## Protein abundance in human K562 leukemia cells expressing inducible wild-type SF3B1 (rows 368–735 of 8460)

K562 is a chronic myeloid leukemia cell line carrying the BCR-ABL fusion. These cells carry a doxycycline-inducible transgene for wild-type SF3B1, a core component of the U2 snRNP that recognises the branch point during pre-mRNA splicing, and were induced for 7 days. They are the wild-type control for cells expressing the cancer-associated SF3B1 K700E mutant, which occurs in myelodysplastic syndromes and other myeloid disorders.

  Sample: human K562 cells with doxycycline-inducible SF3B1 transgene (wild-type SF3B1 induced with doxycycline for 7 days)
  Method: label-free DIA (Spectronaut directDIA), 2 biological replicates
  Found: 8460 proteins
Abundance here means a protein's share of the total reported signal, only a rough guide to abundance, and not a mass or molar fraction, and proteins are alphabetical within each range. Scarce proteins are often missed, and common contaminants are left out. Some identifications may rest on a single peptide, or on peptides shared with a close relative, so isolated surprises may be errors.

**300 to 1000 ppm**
gene_name	accession
ABCF1	Q8NE71
ACAT1	P24752
ACIN1	Q9UKV3
ACLY	P53396
ACP1	P24666
ACTA1	P68133
ADRM1	Q16186
AHSA1	O95433
AIMP1	Q12904
ALDH1A2	O94788
ALDH2	P05091
AP2A1	O95782
APEX1	P27695
ARCN1	P48444
ARF4	P18085
ARHGDIA	P52565
ARIH2	O95376
ASNS	P08243
ATAD3A	Q9NVI7
ATIC	P31939
ATP1A1	P05023
ATP5F1D	P30049
ATP5MF	P56134
ATP5PF	P18859
BAG6	P46379
BLMH	Q13867
BOLA2	Q9H3K6
BZW2	Q9Y6E2
C1orf167	Q5SNV9
CACYBP	Q9HB71
CAD	P27708
CAPN1	P07384
CAPZB	P47756
CARS1	P49589
CAT	P04040
CBX3	Q13185
CDC37	Q16543
CDC42	P60953
CKMT1A	P12532
CLNS1A	P54105
CLTCL1	P53675
CNBP	P62633
COLGALT1	Q8NBJ5
COMT	P21964
COPA	P53621
COPB2	P35606
CORO1B	Q9BR76
COX4I1	P13073
COX5B	P10606
COX6B1	P14854
COX6C	P09669
COX7A2	P14406
CPOX	P36551
CSE1L	P55060
CTSB	P07858
CTTN	Q14247
CYC1	P08574
DAZAP1	Q96EP5
DDOST	P39656
DECR1	Q16698
DRG1	Q9Y295
DYNC1H1	Q14204
ECD	O95905
EEF1E1	O43324
EIF2S2	P20042
EIF3C	Q99613
EIF3E	P60228
EIF3G	O75821
EIF3J	O75822
EIF4A3	P38919
EIF4G1	Q04637
EIF4H	Q15056
EIF6	P56537
EPRS1	P07814
ERP29	P30040
ESYT1	Q9BSJ8
ETF1	P62495
ETFA	P13804
EWSR1	Q01844
FARSA	Q9Y285
FASN	P49327
FEN1	P39748
FKBP2	P26885
FKBP3	Q00688
FLNC	Q14315
G3BP1	Q13283
G6PD	P11413
GAGE7/GAGE12F/GAGE12G/…	O76087
GLO1	Q04760
GLRX3	O76003
GMPS	P49915
GOT1	P17174
GOT2	P00505
H2AX	P16104
HADHB	P55084
HAT1	O14929
HDGF	P51858
HIGD1A	Q9Y241
HK1	P19367
HMGN1	P05114
HMGN2	P05204
HNRNPH3	P31942
HNRNPUL2	Q1KMD3
HSD17B10	Q99714
HSPA14	Q0VDF9
HSPH1	Q92598
IDH2	P48735
IGF2BP1	Q9NZI8
IGF2BP3	O00425
IPO7	O95373
IQGAP1	P46940
ISOC1	Q96CN7
JPT1	Q9UK76
JPT2	Q9H910
KARS1	Q15046
KHDRBS1	Q07666
LASP1	Q14847
LBR	Q14739
LMNB1	P20700
LSM3	P62310
LSM8	O95777
MACROH2A1	O75367
MAN2C1	Q9NTJ4
MAP4	P27816
MAPK1IP1L	Q8NDC0
MAPRE1	Q15691
MARS1	P56192
MAT2B	Q9NZL9
MATR3	P43243
MCM2	P49736
MCM3	P25205
MCM5	P33992
MCM6	Q14566
MCM7	P33993
MT-CO2	P00403
MTA2	O94776
MTDH	Q86UE4
MTPN	P58546
MYH10	P35580
MYL12B/MYL12A	O14950
MYL4	P12829
NACA	E9PAV3
NANS	Q9NR45
NARS1	O43776
NAT10	Q9H0A0
NCOR1	O75376
NIPAL4	Q0D2K0
NOP58	Q9Y2X3
NSFL1C	Q9UNZ2
NUP93	Q8N1F7
NUTF2	P61970
OLA1	Q9NTK5
OXSR1	O95747
P4HA1	P13674
PABPN1	Q86U42
PAGE5	Q96GU1
PCMT1	P22061
PCNA	P12004
PDHA1	P08559
PFKL	P17858
PGAM5	Q96HS1
PPP1CA	P62136
PPP2R1A	P30153
PRKCSH	P14314
PSAT1	Q9Y617
PSMA3	P25788
PSMB2	P49721
PSMC3	P17980
PSMC4	P43686
PSMD13	Q9UNM6
PSMD5	Q16401
PSME1	Q06323
PSME3	P61289
PTBP1	P26599
PTPA	Q15257
PTPRC	P08575
PUF60	Q9UHX1
PYCR1	P32322
QPRT	Q15274
RAB11A	P62491
RAB7A	P51149
RAD23A	P54725
RAD23B	P54727
RALY	Q9UKM9
RAP1B	P61224
RBM12	Q9NTZ6
RCC1	P18754
RHOC	P08134
RNH1	P13489
RPL32	P62910
RPL36A	P83881
RPL38	P63173
RPL5	P46777
RPN1	P04843
RPS17	P08708
RPS23	P62266
RPS27L	Q71UM5
RTN4	Q9NQC3
SAFB2	Q14151
SAMSN1	Q9NSI8
SARNP	P82979
SCCPDH	Q8NBX0
SDHA	P31040
SEC24C	P53992
SEC61B	P60468
SEPTIN11	Q9NVA2
SERBP1	Q8NC51
SERPINB6	P35237
SERPINB9	P50453
SF3B2	Q13435
SF3B3	Q15393
SFXN1	Q9H9B4
SHMT2	P34897
SKP1	P63208
SLC25A1	P53007
SNRNP200	O75643
SNRPE	P62304
SNRPF	P62306
SNRPG	P62308
SNX3	O60493
SPTAN1	Q13813
SRP14	P37108
SRRM2	Q9UQ35
SRSF9	Q13242
SYNCRIP	O60506
TARS3	A2RTX5
TCERG1	O14776
TFAM	Q00059
TFRC	P02786
TK1	P04183
TMSB10	P63313
TOMM22	Q9NS69
TOP2A	P11388
TOP2B	Q02880
TPM3	P06753
TRANK1	O15050
TRMT112	Q9UI30
TSN	Q15631
TUBAL3	A6NHL2
TXNDC17	Q9BRA2
TXNL1	O43396
U2AF1	Q01081
U2AF2	P26368
UBE2I	P63279
UBE2K	P61086
UBE2M	P61081
UPF1	Q92900
UQCRC1	P31930
UQCRC2	P22695
UQCRFS1	P47985
USP14	P54578
VCL	P18206
VPS26A	O75436
VPS35	Q96QK1
WARS1	P23381
WDR1	O75083
YARS1	P54577
YWHAH	Q04917
YWHAQ	P27348

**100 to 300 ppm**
gene	protein_id
ACADVL	P49748
ACOT13	Q9NPJ3
ADH5	P11766
ALDH9A1	P49189
ANP32E	Q9BTT0
AP2B1	P63010
ARHGDIB	P52566
ATP1B3	P54709
ATP2A2	P16615
ATP5F1E/ATP5F1EP2	P56381
B4GAT1	O43505
BCAT1	P54687
BCLAF1	Q9NYF8
BRIX1	Q8TDN6
BUB3	O43684
CAPG	P40121
CBS	P35520
CENPF	P49454
CNOT1	A5YKK6
COX7C	P15954
CSTB	P04080
CYRIB	Q9NUQ9
DCTN4	Q9UJW0
DDX1	Q92499
DEK	P35659
DLAT	P10515
DLD	P09622
DNAJC9	Q8WXX5
DNM2	P50570
EBNA1BP2	Q99848
ECI1	P42126
EI24	O14681
EIF3A	Q14152
EIF3F	O00303
EIF5	P55010
ESD	P10768
FAH	P16930
FARSB	Q9NSD9
FDXR	P22570
FKBP8	Q14318
FLNB	O75369
GATD3	P0DPI2
GLOD4	Q9HC38
GLUD1	P00367
GMFG	O60234
HMGB2	P26583
HNRNPA0	Q13151
HNRNPAB	Q99729
HYOU1	Q9Y4L1
IMMT	Q16891
LARS1	Q9P2J5
LSM4	Q9Y4Z0
LSM7	Q9UK45
LYPLA1	O75608
MAGEB2	O15479
MARCKSL1	P49006
MBOAT7	Q96N66
MCM4	P33991
MDC1	Q14676
MRPL12	P52815
MYH9	P35579
MYL6B	P14649
NDUFS1	P28331
NSUN2	Q08J23
PAFAH1B2	P68402
PDLIM1	O00151
PFKP	Q01813
PGLS	O95336
PNP	P00491
PNPT1	Q8TCS8
PPAT	Q06203
PPP3CB	P16298
PSMB4	P28070
PSMB5	P28074
PSMB7	Q99436
PSMC1	P62191
PSMC5	P62195
PSMD11	O00231
PSMD12	O00232
PSMD2	Q13200
PSMG1	O95456
QARS1	P47897
RAB5C	P51148
RANBP2	P49792
RANGAP1	P46060
RARS1	P54136
RBM14	Q96PK6
RFC4	P35249
RNASET2	O00584
RNPEP	Q9H4A4
RTCB	Q9Y3I0
SAR1B	Q9Y6B6
SEPTIN7	Q16181
SF3A3	Q12874
SGTA	O43765
SNRPA1	P09661
SRI	P30626
SSR1	P43307
SUGT1	Q9Y2Z0
SUPT16H	Q9Y5B9
TMEM109	Q9BVC6
TUBA4A	P68366
U2SURP	O15042
UBAC1	Q9BSL1
USP5	P45974
VDAC3	Q9Y277
WDR77	Q9BQA1
XPO1	O14980
XPO5	Q9HAV4